Homo sapiens LY6G6C, Lymphocyte antigen 6 complex locus protein G6c

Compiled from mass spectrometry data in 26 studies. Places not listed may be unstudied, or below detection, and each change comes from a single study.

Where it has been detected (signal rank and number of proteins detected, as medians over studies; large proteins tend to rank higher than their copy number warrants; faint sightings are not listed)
  stratum corneum | no. 210 of 3500 (1 study)
  amnion | no. 210 of 2100 (1 study)
  epidermis | no. 380 of 1700 (2 studies, 260 to 490)
  skin epidermis | no. 150 of 240 (1 study)
  amniotic fluid | no. 600 of 1700 (2 studies, 300 to 900)
  intermediate monocytes | no. 1200 of 4100 (1 study)
  skin organoid epidermis | no. 1700 of 7100 (1 study)
  melanoma | no. 1600 of 4800 (1 study)
  epidermis of skin equivalent | no. 1400 of 3700 (1 study)
  sputum | no. 1100 of 1900 (2 studies, 820 to 1400)
  uterine fluid | no. 1400 of 2400 (1 study)
  skin | no. 2000 of 4200 (4 studies, 130 to 3300)
  organotypic epidermis | no. 2600 of 6700 (1 study)
  ovarian tumor | no. 3000 of 6400 (1 study)
  head and neck squamous cell carcinoma tumor | no. 4000 of 9200 (1 study)
  AGS cells | no. 4000 of 6400 (2 studies, 3000 to 4900)
  esophagus | no. 4200 of 6000 (1 study)

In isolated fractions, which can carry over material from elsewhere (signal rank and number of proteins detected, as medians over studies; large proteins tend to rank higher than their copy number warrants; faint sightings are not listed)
  skin, amyloid fibril extract | no. 240 of 1900 (1 study)
  amniotic fluid, extracellular vesicles | no. 410 of 3400 (3 studies, 120 to 580)

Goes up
  term vs second trimester gestation, in extracellular vesicles isolated from human amniotic fluid: 6.2x (n=6)